# aroD, 3-dehydroquinate dehydratase, Escherichia coli

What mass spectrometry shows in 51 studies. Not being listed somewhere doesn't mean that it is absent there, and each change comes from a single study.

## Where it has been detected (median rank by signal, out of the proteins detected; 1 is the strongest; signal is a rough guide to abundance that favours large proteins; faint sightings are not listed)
  cultured cells — #940 of 1900 (45 studies, middle half 690 to 1100)
  biofilm — #1200 of 2400 (1 study)
  cultured cells (Escherichia coli with Piromyces finnis) — #960 of 1600 (1 study)
  cultured cells (Escherichia coli with Escherichia virus T7) — #1300 of 2700 (1 study)
  cultured cells (Escherichia coli with Escherichia phage hildybeyeler) — #1400 of 2400 (1 study)

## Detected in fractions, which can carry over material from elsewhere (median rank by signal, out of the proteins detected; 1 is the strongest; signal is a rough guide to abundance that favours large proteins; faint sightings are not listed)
  cultured cells, soluble fraction — #450 of 2100 (1 study)
  cultured cells, insoluble fraction — #600 of 2100 (1 study)
  cultured cells, protein aggregates — #660 of 2400 (1 study)

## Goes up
  rpoB H526Y mutant vs wild type [Escherichia coli MG1655 cultures grown to mid-log phase]: 2.2-fold (n=3)
  hfq deletion vs wild type [Escherichia coli K-12 MG1655 cells grown in Gutnick minimal medium and nitrogen-starved for 24 h]: 1.3-fold (n=3)
  Resc4 expression vs natural metC expression [soluble fraction of E. coli delta metC cells grown in minimal medium to stationary phase]: 1.6-fold (n=3)

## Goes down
  periplasmic hGH production (Hbp signal peptide) vs empty vector [Escherichia coli W3110 Δrha cells carrying a rhamnose-inducible expression vector, grown in LB]: quantified only in empty vector (n=3)
  periplasmic hGH production (OmpA signal peptide) vs empty vector [Escherichia coli W3110 Δrha cells carrying a rhamnose-inducible expression vector, grown in LB]: quantified only in empty vector (n=3)
  periplasmic hGH production (PhoA signal peptide) vs empty vector [Escherichia coli W3110 Δrha cells carrying a rhamnose-inducible expression vector, grown in LB]: quantified only in empty vector (n=3)
  aerobic vs anaerobic growth, wild type [Escherichia coli K-12 MG1655 cells grown in MOPS glucose minimal medium]: 1.6-fold (n=3)
  90 min outgrowth vs stationary phase (0 min) [Escherichia coli K-12 cells growing in LB]: 3.2-fold (n=2)
  relA spoT double mutant vs wild type [Escherichia coli MG1655 cultures grown to mid-log phase]: 2.7-fold (n=3)
  nitroxoline-resistant mutant M10 vs wild type [Escherichia coli ATCC 25922 grown to early stationary phase in Mueller-Hinton broth]: 1.5-fold (n=4)
  glucose plus casamino acids vs glucose only, wild type [Escherichia coli BW25113 cells grown in M9 minimal medium]: 1.7-fold (n=3)
  glucose plus casamino acids vs glucose only, argR deletion [Escherichia coli BW25113 cells grown in M9 minimal medium]: 1.7-fold (n=3)
  glucose plus casamino acids vs glucose only, strain LY177 [Escherichia coli cells grown in M9 minimal medium]: 2.2-fold (n=3)